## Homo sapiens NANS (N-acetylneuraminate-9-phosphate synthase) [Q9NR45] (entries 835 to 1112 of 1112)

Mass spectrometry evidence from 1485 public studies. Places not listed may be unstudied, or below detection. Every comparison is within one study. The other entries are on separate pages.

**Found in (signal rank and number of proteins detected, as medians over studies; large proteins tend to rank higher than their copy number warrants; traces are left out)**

- epithelium overlying fibroblastic foci: no. 1600 of 2500 (1 study)
- skeletal muscle: no. 1800 of 2800 (8 studies, middle half 1400 to 2000)
- OV231 cells: no. 2900 of 7200 (1 study)
- muscle-tendon tissue: no. 1900 of 3000 (1 study)
- OMM2.3 cells: no. 2000 of 3300 (1 study)
- Burkitt lymphoma tumor: no. 2600 of 4900 (1 study)
- right atrial appendage: no. 2400 of 3900 (1 study)
- bone marrow stromal stem cells: no. 2400 of 3700 (1 study)
- kidney tubules: no. 2900 of 5000 (1 study)
- KCNR cells: no. 3900 of 8700 (1 study)
- MAST109 cells: no. 4100 of 8700 (1 study)
- Mast97 cells: no. 4300 of 8700 (1 study)
- N/TERT-1 keratinocytes: no. 4000 of 6900 (1 study)
- D283 Med cells: no. 5000 of 9600 (1 study)

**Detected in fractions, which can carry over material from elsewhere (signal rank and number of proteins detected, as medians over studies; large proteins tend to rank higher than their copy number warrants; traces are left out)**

- seminal plasma, extracellular vesicles: no. 61 of 2200 (1 study)
- SU-DHL-5 cells, chromatin: no. 140 of 3400 (1 study)
- Man-13 embryonic stem cells, culture medium: no. 140 of 2300 (1 study)
- MCF7 cells, cytosol: no. 87 of 810 (1 study)
- MIHA cells, extracellular vesicles: no. 140 of 1800 (1 study)
- fibroblasts, cytosol: no. 340 of 6100 (1 study)
- fibroblasts, cytosol (Homo sapiens with Murine respirovirus): no. 350 of 5900 (1 study)
- MDA-MB-231 cells, sheddome supernatant: no. 220 of 2100 (1 study)
- MHCC97L cells, extracellular vesicles: no. 230 of 1500 (1 study)
- MIA PaCa-2 cells, soluble fraction: no. 280 of 2000 (1 study)
- AC16 cells, extracellular vesicles: no. 290 of 2000 (1 study)
- Expi293F cells, extracellular vesicles: no. 350 of 2900 (1 study)
- MDA-MB-231 cells, cytosol: no. 420 of 4200 (1 study)
- naive pluripotent stem cells, chromatin: no. 500 of 5600 (1 study)
- MHCCLM3 cells, extracellular vesicles: no. 260 of 1500 (1 study)
- IMR-90 cells, soluble fraction: no. 580 of 7100 (1 study)
- HEK293F cells, cytoplasm: no. 540 of 5700 (1 study)
- RKO cells, culture medium: no. 350 of 2200 (1 study)
- K562 cells, NP-40-soluble fraction: no. 550 of 5400 (1 study)
- brain microvascular endothelial cells, extracellular vesicles: no. 370 of 2200 (2 studies)
- LNCaP cells, extracellular vesicles: no. 500 of 3800 (1 study)
- HUVEC, culture medium: no. 460 of 3100 (1 study)
- bronchial epithelial cells, mucus: no. 530 of 4000 (1 study)
- LS1034 cells, culture medium: no. 640 of 5700 (1 study)
- HEK293 cells, cytosol: no. 510 of 3500 (1 study)
- pancreatic ductal adenocarcinoma cells, secretome: no. 490 of 3100 (1 study)
- nasal epithelial cells, mucus: no. 580 of 4000 (1 study)
- breast cancer cell lines, culture medium: no. 350 of 1500 (1 study)
- engineered vascular tissue, ECM-enriched extract (guanidine): no. 830 of 7800 (1 study)
- SW480 cells, culture medium: no. 670 of 5100 (1 study)
- HepG2 cells, culture medium: no. 310 of 1100 (1 study)
- MCF-7 cells, extracellular vesicles: no. 450 of 2100 (3 studies, 300 to 470)
- engineered vascular tissue, soluble extract: no. 900 of 8100 (1 study)
- HEK293F cells, cytosol: no. 540 of 2900 (1 study)
- HPDE cells, culture medium: no. 450 of 2000 (1 study)
- breast adipose tissue, extracellular vesicles: no. 490 of 2300 (1 study)
- appendix, lysosome-enriched fraction: no. 490 of 2100 (1 study)
- COLO 205 cells, extracellular vesicles: no. 480 of 2100 (1 study)
- KM12L4a cells, culture medium: no. 560 of 2700 (1 study)
- K562 cells, extracellular vesicles: no. 460 of 1700 (2 studies, 330 to 580)
- MCF10A cells, extracellular vesicles: no. 500 of 2100 (1 study)
- pancreatic cancer cell lines, culture medium: no. 720 of 4100 (1 study)
- SW480 cells, extracellular vesicles: no. 500 of 2000 (1 study)
- glioblastoma cells, culture medium: no. 550 of 2300 (2 studies, 500 to 610)
- foreskin fibroblasts, cytoplasm: no. 890 of 5900 (1 study)
- HEK293T cells, extracellular vesicles: no. 540 of 2100 (2 studies, 540 to 550)
- HCT116 cells, cytoplasm: no. 670 of 3000 (2 studies, 650 to 700)
- urine, extracellular vesicles: no. 510 of 1700 (1 study)
- COLO 205 cells, culture medium: no. 590 of 2200 (1 study)
- virions (Zaire ebolavirus with Homo sapiens): no. 720 of 3300 (1 study)
- Jurkat cells, extracellular vesicles: no. 780 of 3600 (1 study)
- iPSC-derived cortical neurons, insoluble fraction: no. 740 of 3200 (1 study)
- HCT116 cells, culture medium: no. 650 of 2500 (1 study)
- iPSC-derived astrocytes, extracellular vesicles (Homo sapiens with JC polyomavirus): no. 790 of 3600 (1 study)
- MDS-L cells, nucleus: no. 650 of 2400 (1 study)
- BEAS-2B cells, cytoplasm: no. 820 of 3800 (1 study)
- IMR-90 cells, insoluble fraction: no. 1100 of 7300 (1 study)
- MDA-MB-231 cells, culture medium: no. 710 of 2800 (2 studies, 680 to 740)
- HNSCC cell lines, culture medium: no. 750 of 3000 (1 study)
- lung, soluble fraction: no. 660 of 2300 (1 study)
- colorectal cancer organoids, culture medium: no. 840 of 3700 (1 study)
- colorectal cancer cell lines, culture medium: no. 900 of 4100 (1 study)
- lung cancer cell lines, culture medium: no. 930 of 4100 (1 study)
- iPSC-derived astrocytes, extracellular vesicles: no. 880 of 3600 (1 study)
- vascular smooth muscle cells, extracellular vesicles: no. 930 of 3900 (1 study)
- MIA PaCa-2 cells, culture medium: no. 760 of 2500 (1 study)
- cancer-associated fibroblasts, culture medium: no. 990 of 4100 (1 study)
- Huh7 cells, cytoplasm: no. 1200 of 5700 (1 study)
- HEK293 cells, soluble fraction: no. 1000 of 4300 (1 study)
- angular gyrus, sarkosyl-insoluble fraction: no. 1000 of 4000 (1 study)
- pancreatic cancer cell lines, cell surface: no. 990 of 3600 (1 study)
- ASC52telo cells, extracellular vesicles: no. 1100 of 3700 (1 study)
- HBEC34-KT cells, culture medium: no. 1300 of 5000 (1 study)
- NGP cells, plasma membrane: no. 1400 of 5500 (1 study)
- neuroblastoma xenograft, plasma membrane: no. 1300 of 4400 (1 study)
- retina, lysis buffer extract: no. 1300 of 4400 (1 study)
- spinal cord, synaptoneurosomes: no. 1500 of 5500 (1 study)

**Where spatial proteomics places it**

- cytosol: U2OS cells, NCI-H1975 cells, NCI-H2009 cells, Flp-In 293 cells, HEK293 cells, SGBS adipocytes, SGBS preadipocytes, THP-1 cells, iNeurons, HaCaT cells, CFBE41o- cells, A549 cells

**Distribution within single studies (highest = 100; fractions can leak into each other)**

- pleura cancer cell lines 100, thyroid cancer cells 76, breast cancer cell lines 68, haematopoietic and lymphoid cancer cell lines 68, down to biliary tract cancer cell lines 21
- MCF7 cells 100, SK-BR-3 cells 92, HCC1937 cells 89, LCC2 cells 71, down to HCC1187 cells 45
- HCC1419 cells 100, MDA-MB-157 cells 74, HCC38 cells 70, MCF7 cells 68, down to CAL-51 cells 38
- SUM185PE cells 100, HCC1937 cells 94, MDA-MB-468 cells 60, MDA-MB-231 cells 59, down to HCC1599 cells 32
- foreskin fibroblasts 100, embryoid bodies 56, induced pluripotent stem cells 55
- HT-29 cells 100, RKO cells 57, induced pluripotent stem cells 43
- foreskin fibroblasts 100, embryoid bodies 61, embryonic stem cells 57
- UT-7 cells 100, Mono-Mac-6 cells 99, PLB-985 cells 97, Kasumi-1 cells 86, down to SKM-1 cells 28
- G-361 cells 100, SH-4 cells 33, A375 cells 32, RPMI-7951 cells 32, down to SK-MEL-1 cells 19
- COR-L24 cells 100, KYSE-270 cells 61, SU.86.86 cells 53, TT cells 38
- HUVEC 100, iPSC-derived endothelial cells 74, induced pluripotent stem cells 19
- CAL-33 cells 100, HEK293T cells 52, SK-N-AS cells 42, Jurkat cells 28
- RPE1 cells 100, U2OS cells 56, HEK293T cells 41, HCT116 cells 23
- SNU-387 cells 100, HepG2 cells 78, PLC/PRF/5 cells 40, Huh7 cells 32, down to HLF cells 14
- K562 cells 100, MCF7 cells 97, NCI-H1975 cells 60, SK-MEL-2 cells 53, down to SK-MEL-147 cells 34
- HPAC cells 100, Panc 10.05 cells 85, MIA PaCa-2 cells 78, PANC-1 cells 65, down to SW1990 cells 58
- LNCaP cells 100, HepG2 cells 94, RKO cells 59, MCF7 cells 56, down to Jurkat cells 13
- SNU-387 cells 100, HepG2 cells 79, PLC/PRF/5 cells 40, PH5CH-LTm cells 36, down to HLF cells 14
- pancreatic stellate cells 100, PANC-1 and stellate cell co-culture 36, PANC-1 cells 30
- OVSAHO cells 100, SK-OV-3 cells 98, KURAMOCHI cells 62, CaOV3 cells 59, down to ES-2 cells 41
- fractions of neural stem cells: cytosol 100, whole 89, nucleus 22
- fractions of HEK293T cells: whole 100, microsomes 63, REEP5-positive ER membrane vesicles 53
- fractions of MDA-MB-231 cells: small extracellular vesicles 100, large extracellular vesicles 39, blebbisomes 18, motile vesicles 18

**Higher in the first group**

- actinomycin D + nutlin-3a vs untreated — human A549 lung carcinoma cells (lysate) — 3.1-fold (n=3)
- doxycycline-induced EWSR1-FLI1 knockdown vs untreated — human A673 Ewing sarcoma cells with doxycycline-inducible EWSR1-FLI1 shRNA — 1.8-fold (n=3)
- EBV infection (14 days) vs uninfected — primary B cells isolated from human peripheral blood and cultured — 1.5-fold (n=3)
- EBV infection (28 days) vs uninfected — primary B cells isolated from human peripheral blood and cultured — 1.7-fold (n=3)
- CHIR99021 vs untreated — concentrated conditioned medium of human bone marrow-derived multipotent stromal cells cultured in serum-free medium — 1.6-fold (n=4)
- BT-549 triple-negative breast cancer cells vs non-tumorigenic MCF-10A cells — human BT-549 breast cancer cells vs human MCF-10A breast epithelial cells — 1.8-fold (n=9)
- SARS-CoV-2 infection (24 h) vs mock — human Calu-3 cells — 1.5-fold (n=3)
- hESC-macrophage engraftment vs no macrophages, day 3 — engineered cardiac microtissues from human embryonic stem cell-derived cardiomyocytes and fibroblasts — 1.7-fold (n=7)
- day 120 vs day 0 of differentiation — human cerebral organoids derived from stem cells — 1.5-fold (n=4)
- cortical organoids (IDMA medium) vs undifferentiated iPSCs — 10-week cortical organoids differentiated from human induced pluripotent stem cells vs human induced pluripotent stem cells (UCLiOO017-A-1 line) — 1.7-fold (n=3)
- cortical organoids (BrainPhys medium) vs undifferentiated iPSCs — 10-week cortical organoids differentiated from human induced pluripotent stem cells vs human induced pluripotent stem cells (UCLiOO017-A-1 line) — 1.7-fold (n=3)
- Barrett's esophagus vs normal esophagus — esophageal biopsies from humans — 7.3-fold (n=5)
- conditioned medium from UVA-irradiated NHEK vs from non-irradiated NHEK — human HaCaT keratinocyte cell line — 1.5-fold (n=7)
- CSC-enriched spheroids in serum-free 3D culture vs adherent parental cells in serum-containing medium — human HCT116 colorectal cancer cells — 1.8-fold (n=3)
- MRPS27 knockout vs wild type — human HEK293 cells — 1.5-fold (n=4)
- hypoxia (1% O2, 1 week) vs normoxia (21% O2) — human HEK293 wild-type cells — 1.7-fold (n=3)
- day 12 of hepatogenic differentiation vs day 0 undifferentiated — human induced pluripotent stem cells undergoing hepatogenic differentiation — 1.7-fold (n=4)
- day 12 of HC3X differentiation vs day 0 undifferentiated — human induced pluripotent stem cells undergoing hepatogenic differentiation — 2.3-fold (n=4)
- day 20 of HC3X differentiation vs day 0 undifferentiated — human induced pluripotent stem cells undergoing hepatogenic differentiation — 2.6-fold (n=4)
- venetoclax-azacitidine resistant subline vs parental — human HL-60 acute myeloid leukemia cells — 1.6-fold (n=4)
- PHD2 and GSTP1 double knockout vs control — human HT29 colorectal cancer cells — 2.1-fold (n=3)
- 25 µM mitragynine (24 h) vs DMSO vehicle — human HT-29 colorectal adenocarcinoma cells — 1.9-fold (n=5)
- ionizing radiation-induced senescence vs proliferating cells — human hTERT RPE-1 retinal pigment epithelial cells — 4.1-fold (n=4)
- Zika virus infection vs mock, in empty-vector control cells — human Huh7.5 hepatoma cells transduced with lentivirus — 1.7-fold (n=4)
- day 7 vs day 0 of differentiation — human imBMEP-A immortalized bone marrow erythroid progenitor cells — 1.9-fold (n=8)
- serum starvation (0.01% FBS, 1 day) vs complete medium — proliferative early-passage human IMR90 lung fibroblasts — 1.5-fold (n=3)
- induced hepatocytes vs iPSCs, both control — induced hepatocytes differentiated from human iPSCs in culture vs human induced pluripotent stem cells — 1.9-fold (n=5)
- differentiation time point 10 vs time point 1 — human iPSC-derived NGN2-induced glutamatergic neurons — 2.7-fold (n=2)
- day 4 vs day 0 of neuronal differentiation — H9 human embryonic stem cells differentiating into induced neurons by NGN2 induction — 1.3-fold (n=2)
- day 6 vs day 0 of neuronal differentiation — H9 human embryonic stem cells differentiating into induced neurons by NGN2 induction — 1.5-fold (n=2)
- day 8 vs day 0 of neuronal differentiation — H9 human embryonic stem cells differentiating into induced neurons by NGN2 induction — 1.9-fold (n=2)
- day 10 vs day 0 of neuronal differentiation — H9 human embryonic stem cells differentiating into induced neurons by NGN2 induction — 1.9-fold (n=2)
- day 12 vs day 0 of neuronal differentiation — H9 human embryonic stem cells differentiating into induced neurons by NGN2 induction — 2-fold (n=2)
- 9 days of differentiation vs undifferentiated iPSCs — human iPSC-derived NGN2-induced glial-free excitatory neurons (igNeurons) differentiated from iPSCs — 1.9-fold (n=3)
- day 40 neurons vs undifferentiated iPSCs — human iPSC-derived NGN2-induced glial-free excitatory neurons (igNeurons) differentiated from iPSCs — 3-fold (n=3)
- day 7 of neuronal induction vs undifferentiated iPSCs — human iPSC-derived cells carrying doxycycline-inducible NGN2, cultured feeder-free — 1.8-fold (n=3)
- day 14 of neuronal induction vs undifferentiated iPSCs — human iPSC-derived cells carrying doxycycline-inducible NGN2, cultured feeder-free — 1.5-fold (n=3)
- JC polyomavirus infection (day 28) vs mock infection — small extracellular vesicles from the supernatant of human iPSC-derived astrocytes — 1.6-fold (n=4)
- pro-fibrotic conditions (no bFGF, higher seeding density) vs control (bFGF) — decellularized extracellular matrix deposited by iPSC-derived cardiac fibroblasts — 2.3-fold (n=3)
- iPSC-derived endothelial cells (day 21) vs undifferentiated iPSCs — human iPSC-derived endothelial cells vs human induced pluripotent stem cells — 3.9-fold (n=3)
- day 17 of differentiation vs day 0 — human induced pluripotent stem cells differentiated into keratinocytes in culture — 1.6-fold (n=5)
- day 10 of neuronal differentiation vs undifferentiated iPSCs — human KOLF2.1J iPSCs differentiated into neurons in culture — 1.6-fold (n=5)
- day 14 of neuronal differentiation vs undifferentiated iPSCs — human KOLF2.1J iPSCs differentiated into neurons in culture — 1.8-fold (n=5)
- day 21 of neuronal differentiation vs undifferentiated iPSCs — human KOLF2.1J iPSCs differentiated into neurons in culture — 1.9-fold (n=5)
- day 28 of neuronal differentiation vs undifferentiated iPSCs — human KOLF2.1J iPSCs differentiated into neurons in culture — 2.2-fold (n=5)
- day 4 of differentiation vs day 0 iPSCs — human Ff-I01 iPSCs differentiated into hepatocyte-like cells in 2D culture — 1.5-fold (n=2)
- apical-out suspension culture vs Matrigel culture, both in differentiation medium for 6 days — human jejunal enteroids derived from adult stem cells — 1.9-fold (n=4)
- CTL019 CAR-T cells (3 days) vs no CAR-T cells, non-targeting control — human JeKo-1 mantle cell lymphoma cells with CRISPR activation — 1.6-fold (n=3)
- LNCaP prostate cancer cells vs benign RWPE-1 cells, both in MEM — human LNCaP prostate cancer cells vs human RWPE-1 benign prostate epithelial cells — 1.7-fold (n=3)
- 10 nM R1881 vs ethanol vehicle — human LNCaP cells grown in charcoal-stripped serum medium — 2-fold (n=3)
- co-culture with neural progenitor cells vs spheroids alone — human MCF-7 breast cancer cells FACS-sorted from 3D spheroids — 1.5-fold (n=4)
- STARD7 shRNA knockdown vs control shRNA — human MCF7 breast cancer cells — 1.6-fold (n=3)
- tamoxifen-resistant (TAMR) vs parental, both serum-starved and unstimulated — human MCF7 breast cancer cells — 2.1-fold (n=3)
- tamoxifen-resistant (TAMR) cells with 4-hydroxytamoxifen vs parental cells in normal medium — human MCF7 breast cancer cells — 2-fold (n=3)
- palbociclib (7 days) vs DMSO, in serum-containing medium — human MDA-MB-231 breast cancer cells — 1.5-fold (n=2)
- palbociclib (7 days) vs DMSO, serum-free medium for the last 24 h — human MDA-MB-231 breast cancer cells — 1.5-fold (n=3)
- palbociclib (7 days) vs DMSO — serum-free culture medium of human MDA-MB-231 breast cancer cells — 1.5-fold (n=3)
- doxycycline-induced EWSR1-FLI1 knockdown vs untreated — human MHH-ES-1 Ewing sarcoma cells with doxycycline-inducible EWSR1-FLI1 shRNA — 2.3-fold (n=3)
- 100 nM crenolanib vs DMSO control — extracellular vesicles secreted by human MOLM-14 acute myeloid leukemia cells — 1.4-fold (n=3)
- 10 nM crenolanib plus 50 nM HPI-1 vs DMSO control — extracellular vesicles secreted by human MOLM-14 acute myeloid leukemia cells — 1.4-fold (n=3)
- doxycycline-induced CDS2 knockout vs DMSO vehicle — human OMM2.5 uveal melanoma cells expressing Cas9 with a doxycycline-inducible CDS2 sgRNA — 1.9-fold (n=3)
- 500 nM brequinar (7 days) vs DMSO — human PaTu-8902 pancreatic cancer cells — 1.3-fold (n=3)
- 5 uM brequinar (7 days) vs DMSO — human PaTu-8902 pancreatic cancer cells — 3.3-fold (n=3)
- prostate cancer (all five grades pooled) vs benign prostatic hyperplasia — prostate tissue from men after radical prostatectomy — 2.2-fold (n=5)
- erythrocytes vs circulating reticulocytes — human erythrocytes isolated from peripheral blood vs human circulating reticulocytes isolated from peripheral blood — 2.1-fold (n=4)
- palbociclib 6 days vs 2 days — human RPE1 cells arrested in G1 with palbociclib — 1.6-fold (n=3)
- palbociclib alone (enlarged) vs palbociclib plus Torin1 for 6 days — human RPE1 cells arrested in G1 with palbociclib — 1.6-fold (n=3)
- enlarged cells vs contact-inhibited cells, both in palbociclib for 6 days — human RPE1 cells arrested in G1 with palbociclib — 1.4-fold (n=3)
- ST8Sia2 siRNA silencing vs transfection reagent alone, both infected with T. cruzi — human SH-SY5Y neuroblastoma cells infected with Trypanosoma cruzi — 1.5-fold (n=3)
- Sertoli cell only syndrome vs obstructive azoospermia with normal spermatogenesis — formalin-fixed paraffin-embedded testis biopsies from men with azoospermia — 2.3-fold (n=9)
- PMA-differentiated M0 macrophages vs undifferentiated THP-1 monocytes — PMA-differentiated human THP-1 macrophages vs human THP-1 cells — 1.6-fold (n=3)
- temozolomide for 3 days vs untreated — human U251 glioblastoma cells under continuous temozolomide treatment — 1.7-fold (n=5)
- temozolomide for 6 days vs untreated — human U251 glioblastoma cells under continuous temozolomide treatment — 3.2-fold (n=5)
- temozolomide for 10 days vs untreated — human U251 glioblastoma cells under continuous temozolomide treatment — 2.1-fold (n=5)
- temozolomide for 13 days vs untreated — human U251 glioblastoma cells under continuous temozolomide treatment — 1.5-fold (n=5)
- reconditioning with whole blood vs decellularized — tissue-engineered human veins — 2.3-fold (n=15)
- etoposide-resistant WERI-ETOR vs parental WERI-RB1 — human WERI-RB1 retinoblastoma cells — 1.6-fold (n=5)

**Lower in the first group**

- 22Rv1 prostate cancer cells vs benign RWPE-1 cells, both in MEM — human 22Rv1 prostate cancer cells vs human RWPE-1 benign prostate epithelial cells — 1.8-fold (n=3)
- ARDS vs healthy control — sorted CD14++CD16- classical blood monocytes of adults — 2.7-fold (n=4)
- adipogenic differentiation (14 days) vs undifferentiated — human bone marrow-derived mesenchymal stromal cells expanded in culture — 2.7-fold (n=5)
- colorectal cancer tumor vs adjacent normal tissue — colon tissue from colorectal cancer patients — 1.6-fold (n=45)
- colorectal cancer vs adenoma — colorectal carcinoma tissue vs colorectal adenoma tissue — 1.6-fold (n=30)
- STM METTL3 inhibitor vs DMSO — cultured human cells — 1.4-fold (n=4)
- neoplastic parenchyma vs histologically healthy acinar parenchyma — microdissected parenchymal regions of pancreas from pancreatic ductal adenocarcinoma patients — 1.6-fold (n=9)
- invasive carcinoma vs FOXJ1-negative epithelium — laser-microdissected epithelial cells from human fallopian tube lesions and high-grade serous carcinoma — 1.5-fold (n=6)
- cerebral amyloid angiopathy vs non-demented controls (Braak 0-3) — frontal cortex tissue homogenates from human donors — 1.7-fold (n=5)
- BRG1 knockout after 8 months vs early time point — human HCT116 colorectal cancer cells — 1.3-fold (n=2)
- chronic heat stress 39 °C for 4 days vs 37 °C, wild type — human HEK293T cells — 1.5-fold (n=3)
- cPDS vs untreated — human HEK293T cells — 1.5-fold (n=5)
- HCMV infection (72 h) vs mock, in wild-type cells — human HFF-1 foreskin fibroblasts — 1.6-fold (n=4)
- HCMV infection (72 h) vs mock, in ZAP knockout cells — human HFF-1 foreskin fibroblasts — 1.6-fold (n=4)
- MG132 (from 2 h after infection) vs no MG132, in vaccinia virus infection at 12 h — human HFFF-TERT fibroblasts — 1.4-fold (n=3)
- Torin2 (24 h) vs DMSO — human HMC3 microglial cells — 1.9-fold (n=3)
- iPSC 201B7 vs parental dermal fibroblasts — human induced pluripotent stem cells 201B7 vs human dermal fibroblasts HDF1388 in culture — 1.7-fold (n=3)
- day 5 vs day 3 of doxycycline-induced NGN3 differentiation — human NGN3-inducible iPSC-derived neurons (NGN3m line) differentiated in culture — 1.7-fold (n=3)
- day 11 of differentiation vs day 0 iPSCs — human Ff-I01 iPSCs differentiated into hepatocyte-like cells in 2D culture — 1.3-fold (n=3)
- day 17 of differentiation vs day 0 iPSCs — human Ff-I01 iPSCs differentiated into hepatocyte-like cells in 2D culture — 1.8-fold (n=2)
- chronic BRAF-inhibitor resistant vs parental, both DMSO-treated — human K029A melanoma cells — 2.9-fold (n=3)
- NANS knockdown (sgNANS #2) vs sgNC control — human MCF7 breast cancer cells — 16-fold (n=3)
- formalin-fixed paraffin-embedded vs fresh frozen preservation — WHO grade I meningioma tumour tissue from patients — 2.6-fold (n=8)
- pancreatoblastoma vs normal — formalin-fixed paraffin-embedded pancreas tissue from people — 3.4-fold (n=9)
- pancreatic ductal adenocarcinoma vs normal — formalin-fixed paraffin-embedded pancreas tissue from people — 2.1-fold (n=9)
- pancreatoblastoma vs acinar cell carcinoma — formalin-fixed paraffin-embedded pancreas tissue from people — 2.3-fold (n=10)
- PC3 prostate cancer cells vs benign RWPE-1 cells, both in MEM — human PC3 prostate cancer cells vs human RWPE-1 benign prostate epithelial cells — 2-fold (n=3)
- day 18 vs day 0 of neuronal induction, 3D culture — human ReNcell neural stem cells differentiated into neurons — 1.4-fold (n=2)
- leiomyosarcoma vs undifferentiated pleomorphic sarcoma — formalin-fixed paraffin-embedded soft tissue sarcoma tumours from patients — 1.6-fold (n=10)
- chronic vs acute stimulation at day 6 — in vitro stimulated primary human T cells — 1.5-fold (n=3)
- chronic vs acute stimulation at day 8 — in vitro stimulated primary human T cells — 1.6-fold (n=3)
- U266 EVs vs MM.1s EVs — extracellular vesicles from human U266 multiple myeloma cells vs extracellular vesicles from human MM.1s multiple myeloma cells — 1.9-fold (n=3)

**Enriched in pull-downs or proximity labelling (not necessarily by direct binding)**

- nanoparticle set A enrichment vs no nanoparticles — human cerebrospinal fluid peptides in the flow-through of mixed-mode anion exchange glycopeptide enrichment — quantified only in Nanoparticle A (n=2)
- anti-p110alpha pull-down vs IgG control — immunoprecipitates from human EFE184 endometrial cancer cells — quantified only in p110alpha IP (n=3)
- AXIN1 pull-down vs rabbit IgG, both DMSO 30 min — immunoprecipitates from human HCT116 cells — quantified only in AXIN1 DMSO (n=4)
- APEX2-ULK1 vs APEX2 alone, both with FIP200 siRNA — APEX2 proximity-labelling streptavidin pull-downs from human HEK293 Flp-In T-REx cells — 2.6-fold (n=3)
- AIFM1-HA pull-down vs mock — anti-HA pull-downs from human HEK293T AIFM1 knockout cells — quantified only in AIFM1-HA (n=4)
- single-stranded DNA oligomer 034 pull-down vs beads only — lysates of interferon-treated, differentiated HBV-replicating HepG2H1.3 cells, pulled down with streptavidin beads — quantified only in ssDNA 034 (n=4)
- single-stranded DNA oligomer 035 pull-down vs beads only — lysates of interferon-treated, differentiated HBV-replicating HepG2H1.3 cells, pulled down with streptavidin beads — quantified only in ssDNA 035 (n=4)
- His-VHHp62 pull-down vs beads without VHHp62 — anti-His magnetic bead pull-downs from lysates of human Huh7 cells — quantified only in WT VHHp62 (n=3)
- anti-NOP14 pull-down vs isotype IgG control, DMSO-treated cells — antibody pull-downs from DSSO-crosslinked human Jurkat cells — quantified only in NOP14 Ab, DMSO (n=4)
- anti-NOP14 pull-down vs isotype IgG control, cells treated with 10 nM vioprolide A — antibody pull-downs from DSSO-crosslinked human Jurkat cells — quantified only in NOP14 Ab, VioA (n=4)
- ERα-Flag BAR without doxycycline vs with doxycycline (ERα-Flag silenced) — anti-Flag BAR pull-downs from human MCF7-Tet-Off cells with inducible ERα-Flag — 2.7-fold (n=3)
- ERα BAR vs no-primary-antibody control — BAR pull-downs from human MCF7 cells — 2.4-fold (n=3)
- TLR7 probe vs IgG control — streptavidin pull-downs of cell-surface proximity-labelled human MEL562 melanoma cells — 16-fold (n=3)
- SUMO2/3 pull-down vs IgG control pull-down, vehicle-treated — RIME chromatin pull-downs from human VCaP cells — 12-fold (n=3)

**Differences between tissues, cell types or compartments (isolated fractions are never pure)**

- primary adipocytes vs stromal vascular fraction — Homo sapiens — 1.9-fold lower (n=7)
- nucleus vs cytosol, resting cells — Homo sapiens CD4+ T cells — 3.5-fold lower (n=3)
- membrane/organelle fraction vs cytosol, resting cells — Homo sapiens CD4+ T cells — 2.7-fold lower (n=3)
- isolated cerebral vessels vs bulk cortical tissue — cortical brain tissue of healthy adult humans — 6.7-fold lower (n=4)
- nucleus vs cytoplasm in mock-infected cells — Homo sapiens cultured cells — 11-fold lower (n=4)
- exomeres vs extracellular vesicle pellet, 2D culture — conditioned medium of human DiFi colorectal cancer cells — 2.6-fold lower (n=3)
- supermeres vs extracellular vesicle pellet, 2D culture — conditioned medium of human DiFi colorectal cancer cells — 2.5-fold lower (n=3)
- supermeres vs extracellular vesicle pellet, 3D culture — conditioned medium of human DiFi colorectal cancer cells — 3.5-fold higher (n=3)
- fibroblasts vs embryonic stem cells — Homo sapiens — 2.1-fold higher (n=3)
- fibroblastic foci vs IPF alveoli — laser-capture microdissected formalin-fixed lung tissue from humans — 2-fold higher (n=12)
- fibroblasts vs iPSCs — Homo sapiens — 1.8-fold higher (n=3)
- foreskin fibroblasts vs H9 embryonic stem cells — Homo sapiens — 1.7-fold higher (n=3)
- foreskin fibroblasts vs HS980 embryonic stem cells — Homo sapiens — 1.6-fold higher (n=3)
- nuclear vs cytoplasmic fraction, mock-infected — Homo sapiens foreskin fibroblasts — 13-fold lower (n=3)
- immortalized HCMEC/D3 cells vs primary HBMVEC — Homo sapiens — 1.6-fold higher (n=3)
- HCT116 vs HCT15 cells, both with BSA vehicle — Homo sapiens — 1.6-fold lower (n=6)
- nuclear fraction vs cytoplasmic fraction — Homo sapiens HEK293F cells — 4.5-fold lower (n=4)
- microsomes vs cell lysate — human HEK293T cells expressing cleavable epitope-tagged REEP5 — 1.7-fold lower (n=3)
- microsomes vs cell lysate — human HEK293T cells expressing cleavable epitope-tagged SEC61b — 1.8-fold lower (n=3)
- HepG2 cells vs PH5CH hepatocytes — Homo sapiens — 2.5-fold higher (n=3)
- HLE cells vs PH5CH hepatocytes — Homo sapiens — 1.8-fold lower (n=3)
- HT-29 cells vs iPSCs — Homo sapiens — 2.3-fold higher (n=3)
- HUVECs vs iPSCs — Homo sapiens — 4.6-fold higher (n=3)
- KURAMOCHI vs OVSAHO cells — Homo sapiens — 1.6-fold lower (n=6)
- MCF-7 vs HEK293 cells — Homo sapiens — 4.7-fold higher (n=3)
- MoVes vs small EVs — extracellular vesicles from human MDA-MB-231 breast cancer cells — 5.2-fold lower (n=3)
- monocytes vs CD8+ T cells — Homo sapiens — 3.5-fold higher (n=4)
- nucleus vs whole cell input — human neural stem cells — 3-fold lower (n=4)
- nucleus vs cytosol — human neural stem cells — 3.8-fold lower (n=4)
- hSYN1::dTomato+ neurons vs SOX2::EGFP+ progenitors at day 120 — Homo sapiens — 1.3-fold higher (n=3)
- islets vs exocrine tissue, non-pregnant — Homo sapiens — 1.5-fold lower (n=6)
- RKO cells vs iPSCs — Homo sapiens — 1.3-fold higher (n=3)
- SCC-25 cells vs HSC-6 cells — Homo sapiens — 5.3-fold higher (n=3)
- small membrane-bound remnants vs cell lysate — human SW480 colorectal cancer cells — 2.1-fold higher (n=3)

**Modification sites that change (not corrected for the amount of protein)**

- S275 phosphorylation (Q9NR45): okadaic acid vs untreated — human retinal pigment epithelial cells — 1.5-fold lower (n=3)
- S275 phosphorylation (Q9NR45): DYRK1A(WT)-SFB overexpression vs parental — human RPE-1 retinal pigment epithelial cells — 1.7-fold higher (n=4)
- S275 phosphorylation (Q9NR45): kinase-dead DYRK1A(K188R)-SFB vs wild-type DYRK1A-SFB overexpression — human RPE-1 retinal pigment epithelial cells — 1.9-fold lower (n=4)
- S275 phosphorylation (Q9NR45): 4 days vs 0 min of differentiation — human pluripotent stem cells differentiating into cerebral organoids — 1.3-fold lower (n=4)
- T277 phosphorylation (Q9NR45): DYRK1A(WT)-SFB overexpression vs parental — human RPE-1 retinal pigment epithelial cells — 1.3-fold higher (n=4)
- T277 phosphorylation (Q9NR45): kinase-dead DYRK1A(K188R)-SFB vs wild-type DYRK1A-SFB overexpression — human RPE-1 retinal pigment epithelial cells — 1.5-fold lower (n=4)